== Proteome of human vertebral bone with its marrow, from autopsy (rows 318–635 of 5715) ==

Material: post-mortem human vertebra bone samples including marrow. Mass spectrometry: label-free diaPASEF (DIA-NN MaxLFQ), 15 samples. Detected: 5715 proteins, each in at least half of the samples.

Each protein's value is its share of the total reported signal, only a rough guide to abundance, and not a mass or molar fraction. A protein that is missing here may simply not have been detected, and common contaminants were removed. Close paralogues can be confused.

318. RPL10 – Large ribosomal subunit protein uL16; 0.053%
319. RAB27A – Ras-related protein Rab-27A; 0.053%
320. RPS5 – Small ribosomal subunit protein uS7; 0.052%
321. CYB5R3 – NADH-cytochrome b5 reductase 3; 0.052%
322. PSMA1 – Proteasome subunit alpha type-1; 0.051%
323. ARF5 – ADP-ribosylation factor 5; 0.051%
324. TTR – Transthyretin; 0.051%
325. ALDH2 – Aldehyde dehydrogenase, mitochondrial; 0.051%
326. PSME1 – Proteasome activator complex subunit 1; 0.051%
327. MDH2 – Malate dehydrogenase, mitochondrial; 0.051%
328. SRI – Sorcin; 0.051%
329. AK2 – Adenylate kinase 2, mitochondrial; 0.05%
330. IDH1 – Isocitrate dehydrogenase [NADP] cytoplasmic; 0.05%
331. RPL13 – Large ribosomal subunit protein eL13; 0.05%
332. CS – Citrate synthase, mitochondrial; 0.05%
333. ANP32A – Acidic leucine-rich nuclear phosphoprotein 32 family member A; 0.05%
334. CCT4 – T-complex protein 1 subunit delta; 0.05%
335. ENO3 – Beta-enolase; 0.05%
336. STIP1 – Stress-induced-phosphoprotein 1; 0.05%
337. RALY – RNA-binding protein Raly; 0.05%
338. PEBP1 – Phosphatidylethanolamine-binding protein 1; 0.049%
339. VDAC2 – Non-selective voltage-gated ion channel VDAC2; 0.049%
340. SH3BGRL3 – SH3 domain-binding glutamic acid-rich-like protein 3; 0.049%
341. HADHB – Trifunctional enzyme subunit beta, mitochondrial; 0.049%
342. PSMA5 – Proteasome subunit alpha type-5; 0.049%
343. S100A11 – Protein S100-A11; 0.049%
344. ANK1 – Ankyrin-1; 0.049%
345. LMNB2 – Lamin-B2; 0.049%
346. APMAP – Adipocyte plasma membrane-associated protein; 0.049%
347. ARPC4 – Actin-related protein 2/3 complex subunit 4; 0.049%
348. CCT3 – T-complex protein 1 subunit gamma; 0.049%
349. NME1 – Nucleoside diphosphate kinase A; 0.048%
350. RRBP1 – Ribosome-binding protein 1; 0.048%
351. CCT7 – T-complex protein 1 subunit eta; 0.048%
352. COL6A3 – Collagen alpha-3(VI) chain; 0.048%
353. CCT6A – T-complex protein 1 subunit zeta; 0.048%
354. APRT – Adenine phosphoribosyltransferase; 0.047%
355. DDOST – Dolichyl-diphosphooligosaccharide--protein glycosyltransferase 48 kDa subunit; 0.047%
356. PABPC1/PABPC3 – Polyadenylate-binding protein 1; 0.047%
357. RPS16 – Small ribosomal subunit protein uS9; 0.047%
358. UQCRC1 – Cytochrome b-c1 complex subunit 1, mitochondrial; 0.047%
359. RABL3 – Rab-like protein 3; 0.047%
360. PGLYRP1 – Peptidoglycan recognition protein 1; 0.046%
361. ATIC – Bifunctional purine biosynthesis protein ATIC; 0.046%
362. ARPC5 – Actin-related protein 2/3 complex subunit 5; 0.046%
363. RPL22 – Large ribosomal subunit protein eL22; 0.046%
364. CSTB – Cystatin-B; 0.046%
365. NUTF2 – Nuclear transport factor 2; 0.046%
366. LAMP1 – Lysosome-associated membrane glycoprotein 1; 0.046%
367. KLHDC8B – Kelch domain-containing protein 8B; 0.045%
368. CCDC183 – Coiled-coil domain-containing protein 183; 0.045%
369. LMAN2 – Vesicular integral-membrane protein VIP36; 0.045%
370. FERMT3 – Fermitin family homolog 3; 0.045%
371. PARK7 – Parkinson disease protein 7; 0.044%
372. HADHA – Trifunctional enzyme subunit alpha, mitochondrial; 0.044%
373. MIPEP – Mitochondrial intermediate peptidase; 0.044%
374. TCP1 – T-complex protein 1 subunit alpha; 0.044%
375. RPL11 – Large ribosomal subunit protein uL5; 0.044%
376. CA3 – Carbonic anhydrase 3; 0.044%
377. RPL27A – Large ribosomal subunit protein uL15; 0.044%
378. ORM2 – Alpha-1-acid glycoprotein 2; 0.044%
379. ALDH1A1 – Aldehyde dehydrogenase 1A1; 0.044%
380. RHOG – Rho-related GTP-binding protein RhoG; 0.044%
381. SNX3 – Sorting nexin-3; 0.044%
382. ERP29 – Endoplasmic reticulum resident protein 29; 0.044%
383. APEH – Acylamino-acid-releasing enzyme; 0.044%
384. SPTBN2 – Spectrin beta chain, non-erythrocytic 2; 0.044%
385. SRP14 – Signal recognition particle 14 kDa protein; 0.044%
386. PSMA3 – Proteasome subunit alpha type-3; 0.044%
387. AOC3 – Amine oxidase [copper-containing] 3; 0.044%
388. ANXA7 – Annexin A7; 0.044%
389. RPS11 – Small ribosomal subunit protein uS17; 0.043%
390. SLC2A1 – Solute carrier family 2, facilitated glucose transporter member 1; 0.043%
391. TUFM – Elongation factor Tu, mitochondrial; 0.043%
392. RBBP4/RBBP7 – Histone-binding protein RBBP4; 0.043%
393. UROD – Uroporphyrinogen decarboxylase; 0.043%
394. SOD2 – Superoxide dismutase [Mn], mitochondrial; 0.043%
395. SRSF3 – Serine/arginine-rich splicing factor 3; 0.043%
396. RPL18 – Large ribosomal subunit protein eL18; 0.043%
397. HMBS – Porphobilinogen deaminase; 0.043%
398. RAB7A – Ras-related protein Rab-7a; 0.043%
399. ASAH1 – Acid ceramidase; 0.043%
400. SERPING1 – Plasma protease C1 inhibitor; 0.043%
401. EIF4A1 – Eukaryotic initiation factor 4A-I; 0.042%
402. TXNL1 – Thioredoxin-like protein 1; 0.042%
403. RNF112 – RING finger protein 112; 0.042%
404. RPS20 – Small ribosomal subunit protein uS10; 0.042%
405. YWHAH – 14-3-3 protein eta; 0.042%
406. DYNC1I2 – Cytoplasmic dynein 1 intermediate chain 2; 0.042%
407. XPNPEP3 – Xaa-Pro aminopeptidase 3; 0.042%
408. MED23 – Mediator of RNA polymerase II transcription subunit 23; 0.041%
409. ACTR2 – Actin-related protein 2; 0.041%
410. HEBP1 – Heme-binding protein 1; 0.041%
411. CD163 – Scavenger receptor cysteine-rich type 1 protein M130; 0.041%
412. DES – Desmin; 0.041%
413. LTA4H – Leukotriene A-4 hydrolase; 0.041%
414. PYGL – Glycogen phosphorylase, liver form; 0.041%
415. SPTBN1 – Spectrin beta chain, non-erythrocytic 1; 0.041%
416. YWHAG – 14-3-3 protein gamma; 0.041%
417. SRSF2 – Serine/arginine-rich splicing factor 2; 0.041%
418. IGLL5 – Immunoglobulin lambda-like polypeptide 5; 0.041%
419. H2AC20/H2AC18 – Histone H2A type 2-C; 0.041%
420. ALYREF – THO complex subunit 4; 0.041%
421. COX4I1 – Cytochrome c oxidase subunit 4 isoform 1, mitochondrial; 0.04%
422. RPL24 – Large ribosomal subunit protein eL24; 0.04%
423. EHD1 – EH domain-containing protein 1; 0.04%
424. HSPA1L – Heat shock 70 kDa protein 1-like; 0.04%
425. RPL14 – Large ribosomal subunit protein eL14; 0.04%
426. UBA1 – Ubiquitin-like modifier-activating enzyme 1; 0.04%
427. TSPO – Translocator protein; 0.04%
428. FCGRT – IgG receptor FcRn large subunit p51; 0.04%
429. RBMXL2/RBMX/RBMXL1 – RNA-binding motif protein, X-linked-like-2; 0.04%
430. HINT1 – Adenosine 5'-monophosphoramidase HINT1; 0.039%
431. GLUD1 – Glutamate dehydrogenase 1, mitochondrial; 0.039%
432. SERPINB6 – Serpin B6; 0.039%
433. BPGM – Bisphosphoglycerate mutase; 0.039%
434. CCT5 – T-complex protein 1 subunit epsilon; 0.039%
435. ECH1 – Delta(3,5)-Delta(2,4)-dienoyl-CoA isomerase, mitochondrial; 0.039%
436. CEACAM8 – Cell adhesion molecule CEACAM8; 0.039%
437. GLO1 – Lactoylglutathione lyase; 0.039%
438. HNRNPD – Heterogeneous nuclear ribonucleoprotein D0; 0.039%
439. RPL23A – Large ribosomal subunit protein uL23; 0.039%
440. GPNMB – Transmembrane glycoprotein NMB; 0.039%
441. RPL26/RPL26L1 – Large ribosomal subunit protein uL24; 0.039%
442. RPL5 – Large ribosomal subunit protein uL18; 0.039%
443. RPS21 – Small ribosomal subunit protein eS21; 0.038%
444. ERH – Enhancer of rudimentary homolog; 0.038%
445. AK1 – Adenylate kinase isoenzyme 1; 0.038%
446. RPL35A – Large ribosomal subunit protein eL33; 0.038%
447. SMC1A – Structural maintenance of chromosomes protein 1A; 0.038%
448. SNRPGP15/SNRPG – Putative small nuclear ribonucleoprotein G-like protein 15; 0.038%
449. RPL31 – Large ribosomal subunit protein eL31; 0.038%
450. AMBP – Protein AMBP; 0.038%
451. UBE2I – SUMO-conjugating enzyme UBC9; 0.038%
452. STMN1 – Stathmin; 0.038%
453. ANAPC16 – Anaphase-promoting complex subunit 16; 0.037%
454. GGH – Gamma-glutamyl hydrolase; 0.037%
455. CLTCL1/CLTC – Clathrin heavy chain 2; 0.037%
456. AHSG – Alpha-2-HS-glycoprotein; 0.037%
457. PSMB1 – Proteasome subunit beta type-1; 0.037%
458. APOB – Apolipoprotein B-100; 0.037%
459. HLA-A – HLA class I histocompatibility antigen, A alpha chain; 0.037%
460. RPL17 – Large ribosomal subunit protein uL22; 0.037%
461. RPL34 – Large ribosomal subunit protein eL34; 0.037%
462. RTN3 – Reticulon-3; 0.037%
463. SPTAN1 – Spectrin alpha chain, non-erythrocytic 1; 0.037%
464. HNRNPA3 – Heterogeneous nuclear ribonucleoprotein A3; 0.037%
465. IGKV3-20 – Immunoglobulin kappa variable 3-20; 0.037%
466. PSMB2 – Proteasome subunit beta type-2; 0.037%
467. TMEM109 – Voltage-gated monoatomic cation channel TMEM109; 0.037%
468. SND1 – Staphylococcal nuclease domain-containing protein 1; 0.037%
469. DHRS7 – Dehydrogenase/reductase SDR family member 7; 0.036%
470. MYH11 – Myosin-11; 0.036%
471. MCM3 – DNA replication licensing factor MCM3; 0.036%
472. PSMA7 – Proteasome subunit alpha type-7; 0.036%
473. PPA1 – Inorganic pyrophosphatase; 0.036%
474. PTK2 – Focal adhesion kinase 1; 0.036%
475. PDCD6IP – Programmed cell death 6-interacting protein; 0.036%
476. ATP5F1D – ATP synthase F(1) complex subunit delta, mitochondrial; 0.036%
477. CASP8 – Caspase-8; 0.036%
478. PYCARD – Apoptosis-associated speck-like protein containing a CARD; 0.036%
479. DLST – Dihydrolipoyllysine-residue succinyltransferase component of 2-oxoglutarate dehydrogenase complex, mitochondrial; 0.035%
480. CPOX – Oxygen-dependent coproporphyrinogen-III oxidase, mitochondrial; 0.035%
481. HBE1 – Hemoglobin subunit epsilon; 0.035%
482. ACADVL – Very long-chain specific acyl-CoA dehydrogenase, mitochondrial; 0.035%
483. AKR1C3 – Aldo-keto reductase family 1 member C3; 0.035%
484. CAPZA2 – F-actin-capping protein subunit alpha-2; 0.035%
485. GSTP1 – Glutathione S-transferase P; 0.035%
486. PTGES3 – Prostaglandin E synthase 3; 0.035%
487. COX5B – Cytochrome c oxidase subunit 5B, mitochondrial; 0.035%
488. UGGT1 – UDP-glucose:glycoprotein glucosyltransferase 1; 0.035%
489. HADH – Hydroxyacyl-coenzyme A dehydrogenase, mitochondrial; 0.035%
490. STT3A – Dolichyl-diphosphooligosaccharide--protein glycosyltransferase subunit STT3A; 0.035%
491. AIFM1 – Apoptosis-inducing factor 1, mitochondrial; 0.035%
492. MMP8 – Neutrophil collagenase; 0.035%
493. CAPN1 – Calpain-1 catalytic subunit; 0.035%
494. HAGH – Hydroxyacylglutathione hydrolase, mitochondrial; 0.035%
495. HNRNPM – Heterogeneous nuclear ribonucleoprotein M; 0.035%
496. ETFB – Electron transfer flavoprotein subunit beta; 0.035%
497. ERP44 – Endoplasmic reticulum resident protein 44; 0.035%
498. TMED9 – Transmembrane emp24 domain-containing protein 9; 0.034%
499. A1BG – Alpha-1B-glycoprotein; 0.034%
500. SRSF1 – Serine/arginine-rich splicing factor 1; 0.034%
501. ABCB6 – ATP-binding cassette sub-family B member 6; 0.034%
502. CEP290 – Centrosomal protein of 290 kDa; 0.034%
503. PCBP2 – Poly(rC)-binding protein 2; 0.034%
504. GPX1 – Glutathione peroxidase 1; 0.034%
505. NCF4 – Neutrophil cytosol factor 4; 0.034%
506. MAN2B1 – Lysosomal alpha-mannosidase; 0.034%
507. RPS27/RPS27L – Small ribosomal subunit protein eS27; 0.034%
508. FLOT2 – Flotillin-2; 0.034%
509. CTSZ – Cathepsin Z; 0.034%
510. RPN2 – Dolichyl-diphosphooligosaccharide--protein glycosyltransferase subunit 2; 0.034%
511. EMD – Emerin; 0.034%
512. RPL23 – Large ribosomal subunit protein uL14; 0.033%
513. HLA-DRA – HLA class II histocompatibility antigen, DR alpha chain; 0.033%
514. COL1A2 – Collagen alpha-2(I) chain; 0.033%
515. EEF1D – Elongation factor 1-delta; 0.033%
516. VASP – Vasodilator-stimulated phosphoprotein; 0.033%
517. BANF1 – Barrier-to-autointegration factor; 0.033%
518. DECR1 – 2,4-dienoyl-CoA reductase [(3E)-enoyl-CoA-producing], mitochondrial; 0.033%
519. EIF3D – Eukaryotic translation initiation factor 3 subunit D; 0.033%
520. VDAC1 – Non-selective voltage-gated ion channel VDAC1; 0.033%
521. MCM2 – DNA replication licensing factor MCM2; 0.033%
522. LBR – Delta(14)-sterol reductase LBR; 0.032%
523. AZU1 – Azurocidin; 0.032%
524. ATP5PO – ATP synthase peripheral stalk subunit OSCP, mitochondrial; 0.032%
525. TUT7 – Terminal uridylyltransferase 7; 0.032%
526. DNAJB11 – DnaJ homolog subfamily B member 11; 0.032%
527. EEF1B2 – Elongation factor 1-beta; 0.032%
528. MCM6 – DNA replication licensing factor MCM6; 0.032%
529. SSBP1 – Single-stranded DNA-binding protein, mitochondrial; 0.032%
530. RPL30 – Large ribosomal subunit protein eL30; 0.032%
531. PTPN6 – Tyrosine-protein phosphatase non-receptor type 6; 0.032%
532. NONO – Non-POU domain-containing octamer-binding protein; 0.032%
533. GSS – Glutathione synthetase; 0.032%
534. ALAD – Delta-aminolevulinic acid dehydratase; 0.032%
535. RPS28 – Small ribosomal subunit protein eS28; 0.032%
536. HLA-G – HLA class I histocompatibility antigen, alpha chain G; 0.031%
537. SNRPD3 – Small nuclear ribonucleoprotein Sm D3; 0.031%
538. CTSC – Dipeptidyl peptidase 1; 0.031%
539. HYOU1 – Hypoxia up-regulated protein 1; 0.031%
540. ATP6V1A – V-type proton ATPase catalytic subunit A; 0.031%
541. RPL38 – Large ribosomal subunit protein eL38; 0.031%
542. GOT2 – Aspartate aminotransferase, mitochondrial; 0.031%
543. XRCC5 – X-ray repair cross-complementing protein 5; 0.031%
544. DUT – Deoxyuridine 5'-triphosphate nucleotidohydrolase, mitochondrial; 0.031%
545. CAPNS1 – Calpain small subunit 1; 0.031%
546. SNRPB/SNRPN – Small nuclear ribonucleoprotein-associated proteins B and B'; 0.031%
547. PF4 – Platelet factor 4; 0.031%
548. RPS26 – Small ribosomal subunit protein eS26; 0.031%
549. PRPF40A – Pre-mRNA-processing factor 40 homolog A; 0.031%
550. TOR1AIP1 – Torsin-1A-interacting protein 1; 0.03%
551. ATP5PD – ATP synthase peripheral stalk subunit d, mitochondrial; 0.03%
552. PSME2 – Proteasome activator complex subunit 2; 0.03%
553. EML6 – Echinoderm microtubule-associated protein-like 6; 0.03%
554. FRMD4B – FERM domain-containing protein 4B; 0.03%
555. TAGLN2 – Transgelin-2; 0.03%
556. C1QB – Complement C1q subcomponent subunit B; 0.03%
557. EFHD2 – EF-hand domain-containing protein D2; 0.03%
558. CLU – Clusterin; 0.03%
559. PSMD14 – 26S proteasome non-ATPase regulatory subunit 14; 0.03%
560. CKM – Creatine kinase M-type; 0.03%
561. COL3A1 – Collagen alpha-1(III) chain; 0.03%
562. PSMB4 – Proteasome subunit beta type-4; 0.03%
563. TGFBI – Transforming growth factor-beta-induced protein ig-h3; 0.03%
564. GYG1 – Glycogenin-1; 0.03%
565. HNRNPAB – Heterogeneous nuclear ribonucleoprotein A/B; 0.03%
566. FUS/TAF15 – RNA-binding protein FUS; 0.03%
567. ARL8A/ARL8B – ADP-ribosylation factor-like protein 8A; 0.03%
568. UBE2L3 – Ubiquitin-conjugating enzyme E2 L3; 0.029%
569. PLD3 – 5'-3' exonuclease PLD3; 0.029%
570. EPRS1 – Bifunctional glutamate/proline--tRNA ligase; 0.029%
571. PDHA1 – Pyruvate dehydrogenase E1 component subunit alpha, somatic form, mitochondrial; 0.029%
572. AKR1A1 – Aldo-keto reductase family 1 member A1; 0.029%
573. CD47 – Leukocyte surface antigen CD47; 0.029%
574. C4A/C4B – Complement C4-A; 0.029%
575. CUTA – Protein CutA; 0.029%
576. ACTN3 – Alpha-actinin-3; 0.029%
577. CYC1 – Cytochrome c1, heme protein, mitochondrial; 0.029%
578. ARPC1B – Actin-related protein 2/3 complex subunit 1B; 0.029%
579. RANBP1 – Ran-specific GTPase-activating protein; 0.029%
580. HNRNPL – Heterogeneous nuclear ribonucleoprotein L; 0.029%
581. SAMHD1 – Deoxynucleoside triphosphate triphosphohydrolase SAMHD1; 0.029%
582. GPD1 – Glycerol-3-phosphate dehydrogenase [NAD(+)], cytoplasmic; 0.029%
583. ARHGDIA – Rho GDP-dissociation inhibitor 1; 0.029%
584. HNRNPH3 – Heterogeneous nuclear ribonucleoprotein H3; 0.029%
585. PAFAH1B2 – Platelet-activating factor acetylhydrolase IB subunit alpha2; 0.029%
586. PCBP3/PCBP1/PCBP2 – Poly(rC)-binding protein 3; 0.029%
587. EIF3A – Eukaryotic translation initiation factor 3 subunit A; 0.029%
588. SRSF7 – Serine/arginine-rich splicing factor 7; 0.029%
589. KMT2D – Histone-lysine N-methyltransferase 2D; 0.029%
590. LSM3 – U6 snRNA-associated Sm-like protein LSm3; 0.029%
591. NOC3L – Nucleolar complex protein 3 homolog; 0.028%
592. RPS12 – Small ribosomal subunit protein eS12; 0.028%
593. FSCN1 – Fascin; 0.028%
594. IGKV2-28/IGKV2D-29/IGKV2-40/… – Immunoglobulin kappa variable 2-28; 0.028%
595. ME2 – NAD-dependent malic enzyme, mitochondrial; 0.028%
596. HEXA – Beta-hexosaminidase subunit alpha; 0.028%
597. VPS13B – Intermembrane lipid transfer protein VPS13B; 0.028%
598. DARS1 – Aspartate--tRNA ligase, cytoplasmic; 0.028%
599. ALOX5AP – Arachidonate 5-lipoxygenase-activating protein; 0.028%
600. RAB10 – Ras-related protein Rab-10; 0.028%
601. TMX1 – Thioredoxin-related transmembrane protein 1; 0.027%
602. RPS10 – Small ribosomal subunit protein eS10; 0.027%
603. IGHA2 – Immunoglobulin heavy constant alpha 2; 0.027%
604. SEPTIN7 – Septin-7; 0.027%
605. OAT – Ornithine aminotransferase, mitochondrial; 0.027%
606. PAICS – Bifunctional phosphoribosylaminoimidazole carboxylase/phosphoribosylaminoimidazole succinocarboxamide synthetase; 0.027%
607. HEXB – Beta-hexosaminidase subunit beta; 0.027%
608. FKBP2 – Peptidyl-prolyl cis-trans isomerase FKBP2; 0.027%
609. PSMA6 – Proteasome subunit alpha type-6; 0.027%
610. SNRNP70 – U1 small nuclear ribonucleoprotein 70 kDa; 0.027%
611. HMGN2 – Non-histone chromosomal protein HMG-17; 0.027%
612. EHBP1L1 – EH domain-binding protein 1-like protein 1; 0.027%
613. SYNPO2 – Synaptopodin-2; 0.027%
614. PRKDC – DNA-dependent protein kinase catalytic subunit; 0.027%
615. TRIM69 – E3 ubiquitin-protein ligase TRIM69; 0.027%
616. ARHGAP35 – Rho GTPase-activating protein 35; 0.027%
617. CNDP2 – Cytosolic non-specific dipeptidase; 0.027%
618. KIDINS220 – Kinase D-interacting substrate of 220 kDa; 0.027%
619. RPL36A/RPL36AL – Large ribosomal subunit protein eL42; 0.027%
620. CNN2 – Calponin-2; 0.027%
621. ATP5F1C – ATP synthase F(1) complex subunit gamma, mitochondrial; 0.027%
622. RBM39 – RNA-binding protein 39; 0.027%
623. CDNF – Cerebral dopamine neurotrophic factor; 0.027%
624. APOE – Apolipoprotein E; 0.027%
625. ITGB5 – Integrin beta-5; 0.027%
626. EIF3F – Eukaryotic translation initiation factor 3 subunit F; 0.027%
627. COL6A2 – Collagen alpha-2(VI) chain; 0.027%
628. DDX17 – Probable ATP-dependent RNA helicase DDX17; 0.027%
629. IMPDH2 – Inosine-5'-monophosphate dehydrogenase 2; 0.026%
630. PSMC4 – 26S proteasome regulatory subunit 6B; 0.026%
631. EIF3K – Eukaryotic translation initiation factor 3 subunit K; 0.026%
632. ACAA2 – 3-ketoacyl-CoA thiolase, mitochondrial; 0.026%
633. RAB14 – Ras-related protein Rab-14; 0.026%
634. NAGK – N-acetyl-D-glucosamine kinase; 0.026%
635. PAFAH1B1 – Platelet-activating factor acetylhydrolase IB subunit beta; 0.026%